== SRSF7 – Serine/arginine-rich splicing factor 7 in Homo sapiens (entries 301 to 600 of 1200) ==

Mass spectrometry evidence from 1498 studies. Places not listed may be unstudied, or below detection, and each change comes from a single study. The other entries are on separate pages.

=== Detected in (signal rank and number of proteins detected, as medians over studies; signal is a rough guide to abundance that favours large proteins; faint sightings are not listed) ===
Panc-1 cells; no. 470 of 5600 (8 studies, middle half 420 to 570)
Kasumi-1 cells; no. 420 of 4500 (3 studies, 340 to 2800)
pelvis; no. 470 of 5400 (1 study)
LS180 cells; no. 660 of 11000 (1 study)
glioma stem cells; no. 530 of 7000 (3 studies, 470 to 820)
trigeminal ganglion; no. 300 of 2300 (1 study)
pericytes (Homo sapiens with Severe acute respiratory syndrome coronavirus 2); no. 520 of 6500 (1 study)
SCC61 cells; no. 370 of 3300 (1 study)
C1R cells; no. 300 of 2200 (1 study)
liver metastasis; no. 540 of 7000 (1 study)
HGEK-16 gingival keratinocytes (Homo sapiens with Aggregatibacter aphrophilus); no. 370 of 3300 (1 study)
exocrine pancreas; no. 490 of 5800 (2 studies, 340 to 650)
peripheral blood mononuclear cells; no. 500 of 5900 (5 studies, 230 to 860)
PNT1A cells; no. 480 of 5300 (1 study)
iPSC-derived midbrain dopaminergic neurons; no. 540 of 6800 (2 studies, 300 to 790)
T cells; no. 400 of 3700 (7 studies, 150 to 900)
VCaP cells; no. 520 of 6300 (2 studies, 470 to 580)
HPNE cells; no. 470 of 4900 (1 study)
MCF7 cells; no. 430 of 4100 (36 studies, middle half 260 to 720)
KGN cells; no. 430 of 4100 (3 studies, 370 to 1000)
C3A cells; no. 400 of 3400 (1 study)
CD4+ CAR-T cells; no. 480 of 5100 (1 study)
Calu-3 cells (Homo sapiens with Severe acute respiratory syndrome coronavirus 2); no. 580 of 7400 (4 studies, 360 to 1900)
A673 cells; no. 520 of 5900 (2 studies, 460 to 580)
HSMM-C3 cells; no. 440 of 4100 (1 study)
NCI-H1650 cells; no. 400 of 3300 (1 study)
SK-HEP-1 cells; no. 410 of 3600 (1 study)
OVCAR-8 cells; no. 530 of 6000 (3 studies, 300 to 2000)
iPSC-derived neural stem cells; no. 270 of 1500 (1 study)
OE33 cells; no. 470 of 4600 (2 studies, 200 to 740)
MUTZ-3 cells; no. 450 of 4200 (1 study)
colon goblet cells; no. 570 of 6800 (1 study)
CD8+ T cells; no. 340 of 2400 (4 studies, 300 to 480)
BEAS-2B cells; no. 350 of 2500 (3 studies, 160 to 800)
iPSC-derived neurons; no. 580 of 6800 (6 studies, 170 to 2400)
TT cells; no. 640 of 8100 (1 study)
SK-MEL-28 cells; no. 590 of 7000 (2 studies, 370 to 820)
breast tumor; no. 430 of 3700 (8 studies, middle half 330 to 600)
iPSC-derived astrocytes; no. 590 of 6800 (4 studies, 340 to 1500)
skull; no. 460 of 4200 (2 studies, 300 to 630)
OE19 cells; no. 410 of 3200 (1 study)
gastric tumor tissue immune cells; no. 290 of 1600 (1 study)
glioblastoma stem cells; no. 390 of 2900 (2 studies, 250 to 530)
jejunal enterocytes; no. 570 of 6200 (1 study)
451Lu cells; no. 460 of 4000 (1 study)
SF188 cells; no. 380 of 2800 (1 study)
THP-1 macrophages; no. 410 of 3200 (11 studies, middle half 360 to 600)
intestinal organoid monolayers (Homo sapiens with microbial community); no. 580 of 6300 (1 study)
MDA-MB-436 cells; no. 300 of 1600 (1 study)
intracellular in epithelial cells (Pseudomonas aeruginosa with Homo sapiens); no. 480 of 4200 (1 study)
induced regulatory T cells; no. 440 of 3500 (1 study)
umbilical vein endothelial cells; no. 470 of 4100 (6 studies, 350 to 860)
memory T cells; no. 550 of 5500 (1 study)
ovarian tumor; no. 630 of 7300 (3 studies, 510 to 1000)
osteosarcoma cells; no. 630 of 7100 (1 study)
melanoma; no. 640 of 7300 (3 studies, 260 to 2700)
cholangiocytes; no. 640 of 7500 (1 study)
MDA-MB-435 cells; no. 340 of 2000 (1 study)
iPSC-derived neural stem cells (Homo sapiens with Zika virus); no. 290 of 1500 (1 study)
HGEK-16 gingival keratinocytes (Homo sapiens with Aggregatibacter actinomycetemcomitans); no. 440 of 3300 (1 study)
brain microvascular endothelial cells; no. 530 of 4900 (5 studies, 440 to 610)
HGEK-16 gingival keratinocytes (Homo sapiens with Aggregatibacter aphrophilus with Aggregatibacter actinomycetemcomitans); no. 440 of 3300 (1 study)
WaGa cells (Homo sapiens with Merkel cell polyomavirus); no. 490 of 4200 (1 study)
dermal lymphatic endothelial cells; no. 520 of 4600 (1 study)
pericytes (Homo sapiens with Human immunodeficiency virus 1 with Severe acute respiratory syndrome coronavirus 2); no. 610 of 6500 (1 study)
breast cell lines; no. 370 of 2300 (1 study)
HK-2 cells (Homo sapiens with Severe acute respiratory syndrome coronavirus 2); no. 500 of 4300 (1 study)
293T cells; no. 560 of 5400 (2 studies, 320 to 810)
limbal epithelial stem cells; no. 490 of 4100 (1 study)
BJ-5ta cells; no. 620 of 6400 (1 study)
vertebra; no. 590 of 5700 (1 study)
small airway; no. 400 of 2600 (1 study)
MCF10A cells; no. 460 of 3400 (11 studies, middle half 370 to 660)
epithelial cells; no. 420 of 2900 (1 study)
astrocytes (Homo sapiens with Severe acute respiratory syndrome coronavirus 2); no. 580 of 5600 (1 study)
A1847 cells; no. 520 of 4400 (1 study)
epidermis; no. 370 of 2300 (3 studies, 110 to 630)
low-density neutrophils; no. 450 of 3200 (1 study)
HBLAK cells; no. 390 of 2400 (1 study)
circulating osteoprogenitor cells; no. 420 of 2900 (1 study)
KYSE-270 cells; no. 720 of 8300 (1 study)
iPSC-derived neural stem cells (Homo sapiens with Dengue virus); no. 310 of 1500 (1 study)
BT12 cells; no. 380 of 2400 (1 study)
breast lobules; no. 240 of 900 (1 study)
hTERT RPE-1 cells; no. 670 of 7100 (3 studies, 440 to 2300)
AMO-1 cells; no. 500 of 3900 (2 studies, 280 to 720)
induced hepatocytes; no. 610 of 5900 (1 study)
A549 cells (Homo sapiens with Influenza A virus); no. 670 of 7100 (4 studies, 380 to 740)
2102Ep cells; no. 460 of 3200 (1 study)
cultured adipocytes; no. 630 of 6000 (1 study)
iPSC-derived cortical neurons; no. 600 of 5500 (2 studies, 100 to 1100)
H1944 cells; no. 420 of 2700 (1 study)
bone marrow mesenchymal progenitor cells; no. 480 of 3500 (1 study)
SU.86.86 cells; no. 720 of 7900 (1 study)
coronary artery endothelial cells; no. 560 of 4700 (3 studies, 230 to 1300)
iPSC-derived myoblasts; no. 620 of 5700 (1 study)
alveolar type 2 epithelial cells; no. 420 of 2600 (1 study)
BT-474 cells; no. 630 of 5800 (4 studies, 320 to 3500)
Huh7 cells (Homo sapiens with Poliovirus); no. 350 of 1800 (1 study)
liver sinusoidal endothelial cells; no. 680 of 6800 (1 study)
CD4+ T cells; no. 430 of 2700 (5 studies, 51 to 690)
pancreatic tumor epithelium; no. 470 of 3200 (1 study)
monocytes; no. 450 of 2900 (4 studies, 280 to 720)
U937 cells; no. 620 of 5400 (6 studies, 360 to 1200)
cortical organoids; no. 590 of 4800 (5 studies, 340 to 2200)
Caki-2 cells; no. 390 of 2100 (2 studies, 220 to 550)
head and neck squamous cell carcinoma tumor; no. 820 of 9200 (1 study)
amniotic fluid cells; no. 440 of 2700 (1 study)
kidney; no. 500 of 3400 (6 studies, 340 to 1500)
T47D cells; no. 560 of 4300 (8 studies, middle half 310 to 1100)
activated CD4+ T cells; no. 500 of 3400 (1 study)
HPAF-II cells; no. 530 of 3800 (2 studies, 450 to 600)
naive B cells; no. 490 of 3300 (2 studies, 320 to 660)
SW1990 cells; no. 720 of 7000 (1 study)
BxPC-3 cells; no. 500 of 3300 (3 studies, 480 to 500)
Huh7 cells (Homo sapiens with Severe acute respiratory syndrome coronavirus 2); no. 660 of 5900 (2 studies, 480 to 840)
293T cells (Homo sapiens with Severe acute respiratory syndrome coronavirus 2); no. 750 of 7600 (1 study)
mature monocyte-derived dendritic cells (Homo sapiens with human herpesvirus 2); no. 540 of 3800 (1 study)
MDA-MB-231 cells; no. 560 of 4200 (39 studies, middle half 340 to 900)
SNU-387 cells; no. 700 of 6300 (2 studies, 340 to 1000)
monocyte-derived mature dendritic cells (Homo sapiens with Human alphaherpesvirus 2); no. 540 of 3900 (1 study)
jejunal mucosa; no. 700 of 6400 (1 study)
monocyte-derived macrophages; no. 620 of 5000 (8 studies, middle half 330 to 1000)
high-grade glioma; no. 520 of 3500 (2 studies, 160 to 880)
aortic endothelial cells; no. 690 of 6100 (2 studies, 440 to 950)
pancreatic neuroendocrine neoplasm; no. 740 of 7000 (1 study)
ERα-CALUX cells; no. 610 of 4700 (1 study)
U1 cells (Homo sapiens with Human immunodeficiency virus 1); no. 710 of 6400 (1 study)
NCI-H838 cells; no. 500 of 3100 (1 study)
HCC38 cells; no. 280 of 960 (1 study)
glioblastoma; no. 540 of 3600 (7 studies, 210 to 2600)
SKOV3-IP1 cells; no. 710 of 6300 (1 study)
HUVEC; no. 710 of 6300 (6 studies, 280 to 1400)
1321N1 cells; no. 930 of 11000 (1 study)
right atrial appendage; no. 560 of 3900 (1 study)
prostate; no. 450 of 2500 (4 studies, 190 to 910)
RMG-1 cells; no. 450 of 2500 (1 study)
H4 cells; no. 640 of 5100 (1 study)
A549 cells (Homo sapiens with Influenza B virus); no. 660 of 5300 (1 study)
giant cell tumor of bone cells; no. 760 of 7000 (1 study)
C-28/I2 cells; no. 560 of 3800 (1 study)
Ewing sarcoma cells; no. 780 of 7300 (1 study)
A549 cells (Homo sapiens with Human adenovirus C serotype 5); no. 690 of 5600 (1 study)
astrocytes; no. 580 of 4000 (3 studies, 360 to 810)
skin fibroblasts; no. 590 of 4100 (8 studies, middle half 410 to 880)
Huh7 cells (Homo sapiens with MERS coronavirus); no. 760 of 6900 (1 study)
D283 Med cells; no. 900 of 9600 (1 study)
LNCaP cells; no. 650 of 5000 (8 studies, middle half 460 to 890)
ACHN cells; no. 540 of 3400 (1 study)
Ishikawa cells; no. 680 of 5400 (2 studies, 580 to 780)
Huh1 cells; no. 710 of 5900 (2 studies, 230 to 1200)
ECRF24 cells; no. 540 of 3300 (1 study)
PeTa cells; no. 570 of 3700 (1 study)
spleen; no. 530 of 3200 (1 study)
lung tumor; no. 650 of 4700 (5 studies, 440 to 3200)
Caki-1 cells; no. 440 of 2200 (3 studies, 420 to 540)
SeAx cells; no. 550 of 3500 (1 study)
MOLT-4 cells; no. 700 of 5600 (2 studies, 490 to 910)
CHP-212 cells; no. 410 of 1900 (1 study)
iPSC-derived neural cells; no. 860 of 8300 (1 study)
COR-L24 cells; no. 880 of 8500 (1 study)
PC-3 and PC-3M cells; no. 490 of 2600 (1 study)
UMRC-2 cells; no. 470 of 2400 (1 study)
rectal cancer; no. 600 of 4000 (1 study)
SK-N-SH cells (Homo sapiens with Severe acute respiratory syndrome coronavirus 2); no. 650 of 4600 (1 study)
RPTEC/TERT1 cells; no. 550 of 3300 (2 studies, 490 to 610)
HFF-1 cells (Homo sapiens with Human betaherpesvirus 5); no. 680 of 5100 (1 study)
LN-229 cells; no. 510 of 2900 (1 study)
PC-3 cells; no. 690 of 5200 (9 studies, middle half 520 to 720)
thyroid gland; no. 620 of 4100 (2 studies, 230 to 1000)
bone marrow mesenchymal stem cells; no. 610 of 4000 (3 studies, 580 to 1100)
skin organoid epidermis; no. 810 of 7100 (1 study)
tumor-associated macrophages; no. 660 of 4700 (2 studies, 240 to 1100)
Huh7 cells (Homo sapiens with SARS coronavirus); no. 780 of 6500 (1 study)
honeycomb cyst airway; no. 580 of 3500 (1 study)
epiretinal membrane; no. 330 of 1200 (1 study)
iPSC-derived endothelial cells; no. 800 of 6700 (1 study)
SaOS-2 cells; no. 720 of 5400 (2 studies, 70 to 1400)
granulosa cells; no. 620 of 4000 (4 studies, 310 to 710)
UM-UC-3 cells; no. 630 of 4100 (2 studies, 600 to 670)
T24 cells; no. 650 of 4400 (4 studies, 310 to 1900)
QBI-293 cells; no. 830 of 7000 (1 study)
OECM-1 cells; no. 810 of 6700 (1 study)
Hs 578T cells; no. 750 of 5600 (2 studies, 660 to 840)
HaCaT cells; no. 480 of 2300 (10 studies, middle half 400 to 540)
CD4+CCR6+ T cells; no. 710 of 5000 (1 study)
HepAD38 cells; no. 660 of 4400 (1 study)
primary hepatocytes; no. 710 of 4900 (3 studies, 660 to 1100)
HCC1937 cells; no. 650 of 4100 (1 study)
femoral artery; no. 620 of 3600 (1 study)
bone marrow plasma cells; no. 720 of 4900 (2 studies, 420 to 1000)
lentoid bodies; no. 950 of 8700 (1 study)
bronchial epithelial cells (Homo sapiens with Severe acute respiratory syndrome coronavirus 2); no. 750 of 5400 (1 study)
KM12 cells; no. 760 of 5500 (2 studies, 370 to 1100)
TEX cells; no. 840 of 6800 (1 study)
glomeruli; no. 640 of 3800 (2 studies, 580 to 700)
keratinocytes; no. 660 of 4100 (6 studies, 450 to 1000)
B cells; no. 560 of 2900 (3 studies, 380 to 1100)
ovarian carcinoma; no. 690 of 4400 (1 study)
Capan-2 cells; no. 510 of 2400 (3 studies, 430 to 540)
placental villi; no. 600 of 3200 (1 study)
BT-549 cells; no. 800 of 5900 (4 studies, 540 to 1400)
monocyte-derived mature dendritic cells (Homo sapiens with Human alphaherpesvirus 1); no. 660 of 3900 (1 study)
786-O cells; no. 460 of 1900 (2 studies)
bronchial epithelial cells (Homo sapiens with Severe acute respiratory syndrome-related coronavirus); no. 780 of 5400 (1 study)
enteroids; no. 840 of 6300 (1 study)
pancreatic tumor; no. 760 of 5100 (4 studies, 590 to 2600)
U2OS cells; no. 730 of 4700 (19 studies, middle half 440 to 1300)
lung alveoli; no. 440 of 1700 (1 study)
lung; no. 610 of 3200 (10 studies, middle half 480 to 720)
HFF-1 cells (Homo sapiens with Monkeypox virus); no. 590 of 3000 (1 study)
Panc 10.05 cells; no. 790 of 5500 (1 study)
aortic smooth muscle cells; no. 780 of 5300 (1 study)
epithelium overlying fibroblastic foci; no. 540 of 2500 (1 study)
skin mast cells; no. 580 of 2900 (1 study)
U-87 MG cells; no. 780 of 5200 (4 studies, 310 to 1500)
HL-60 cells; no. 790 of 5400 (5 studies, 110 to 880)
HPDE cells; no. 550 of 2500 (1 study)
N/TERT keratinocytes; no. 750 of 4700 (1 study)
bone marrow mesenchymal stromal cells; no. 760 of 4800 (2 studies, 210 to 1300)
stratum corneum; no. 650 of 3500 (1 study)
Caco-2 cells (Homo sapiens with Severe acute respiratory syndrome coronavirus 2); no. 780 of 5100 (4 studies, 640 to 1100)
articular chondrocytes; no. 940 of 7200 (1 study)
BPH1 cells; no. 440 of 1600 (1 study)
HPAC cells; no. 550 of 2400 (3 studies, 540 to 1100)
colorectal cancer organoids; no. 760 of 4600 (4 studies, 420 to 3000)
proximal tubular epithelial cells; no. 890 of 6400 (1 study)
H4 neuroglioma cells; no. 660 of 3500 (1 study)
A549 cells (Homo sapiens with Severe acute respiratory syndrome coronavirus 2); no. 710 of 4100 (4 studies, 320 to 1600)
pancreas; no. 670 of 3600 (6 studies, 78 to 980)
midbrain organoids; no. 740 of 4400 (2 studies, 200 to 1300)
embryoid bodies; no. 960 of 7200 (1 study)
VM-Cub-1 cells; no. 560 of 2400 (1 study)
Caco-2 cells; no. 790 of 4900 (6 studies, 290 to 3700)
ovary; no. 680 of 3600 (2 studies, 310 to 1100)
HFF-1 cells; no. 780 of 4700 (4 studies, 500 to 1000)
SUIT-2 cells; no. 550 of 2300 (2 studies, 540 to 560)
cerebellum; no. 710 of 3700 (4 studies, 540 to 1400)
blood neutrophils; no. 720 of 3900 (8 studies, middle half 650 to 860)
monocyte-derived mature dendritic cells; no. 720 of 3900 (1 study)
Hs 766T cells; no. 560 of 2400 (2 studies, 530 to 600)
LPS141 cells; no. 940 of 6600 (1 study)
iPSC-derived microglia; no. 800 of 4800 (4 studies, 620 to 1500)
thoracic aorta; no. 960 of 6800 (1 study)
SW480 and SW620 cells; no. 700 of 3700 (1 study)
olfactory mucosa; no. 670 of 3300 (1 study)
LS1034 cells; no. 1000 of 7900 (1 study)
UPMD2 cells; no. 660 of 3200 (1 study)
92-1 cells; no. 640 of 2900 (1 study)
thyroid; no. 520 of 1900 (1 study)
adrenal gland; no. 930 of 6300 (3 studies, 320 to 1000)
gastric tumor tissue; no. 450 of 1500 (1 study)
colon; no. 780 of 4300 (8 studies, middle half 620 to 1100)
WPMY-1 cells; no. 660 of 3100 (1 study)
BT-20 cells; no. 920 of 6000 (2 studies, 390 to 1400)
H1792 cells; no. 640 of 2900 (1 study)
germinal vesicle oocytes; no. 920 of 6000 (1 study)
monocytes (Homo sapiens with Zika virus); no. 640 of 2800 (1 study)
esophageal epithelium; no. 600 of 2500 (1 study)
epidermal keratinocytes; no. 650 of 2900 (3 studies, 410 to 680)
ACH-3P cells; no. 610 of 2600 (1 study)
tonsil; no. 720 of 3600 (2 studies, 700 to 740)
tumor interstitial fluid; no. 570 of 2200 (1 study)
H226 cells; no. 680 of 3100 (1 study)
AsPC-1 cells; no. 760 of 4000 (3 studies, 460 to 1400)
perirhinal cortex; no. 850 of 4900 (1 study)
RPE1 cells; no. 670 of 3000 (5 studies, 380 to 2400)
PL45 cells; no. 600 of 2500 (1 study)
entorhinal cortex; no. 840 of 4800 (1 study)
OCI-Ly1 cells; no. 1100 of 7900 (1 study)
hepatic stellate cells; no. 980 of 6400 (1 study)
HBEC3-KT cells; no. 840 of 4600 (1 study)
pericytes; no. 990 of 6500 (1 study)
Hep3B2.1-7 cells; no. 1000 of 6600 (1 study)
CFPAC-1 cells; no. 580 of 2200 (2 studies)
sensorimotor cortex; no. 710 of 3200 (1 study)
thrombus; no. 600 of 2300 (1 study)
A431/CCKBR cells; no. 750 of 3500 (1 study)
MDA-MB-468 cells; no. 950 of 5600 (5 studies, 350 to 3200)
middle temporal gyrus; no. 720 of 3200 (1 study)
dental pulp stem cells; no. 840 of 4400 (1 study)
mature scar; no. 480 of 1400 (1 study)
skin; no. 760 of 3400 (11 studies, middle half 580 to 960)
epidermis of skin equivalent; no. 780 of 3700 (1 study)
dermal fibroblasts; no. 950 of 5300 (10 studies, middle half 790 to 1200)
RT-112 cells; no. 660 of 2600 (2 studies, 630 to 680)
MKL-1 cells (Homo sapiens with Merkel cell polyomavirus); no. 810 of 3900 (1 study)
H1688 cells; no. 610 of 2200 (1 study)
low-grade serous ovarian carcinoma cell lines; no. 970 of 5500 (1 study)
trophoblast stem cells; no. 950 of 5200 (2 studies, 450 to 1500)
adipose tissue mast cells; no. 720 of 3000 (1 study)
A-498 cells; no. 980 of 5300 (2 studies, 580 to 1400)
ascending colon; no. 640 of 2300 (1 study)
olfactory neuroepithelial cells; no. 720 of 2900 (1 study)
esophagus; no. 780 of 3400 (5 studies, 220 to 1200)
myotubes; no. 680 of 2500 (3 studies, 380 to 810)
OKF6/TERT1 cells; no. 870 of 4100 (1 study)
pancreatic islets; no. 920 of 4700 (3 studies, 230 to 1500)
triple-negative breast cancer cells; no. 640 of 2300 (1 study)
kidney stone; no. 270 of 400 (1 study)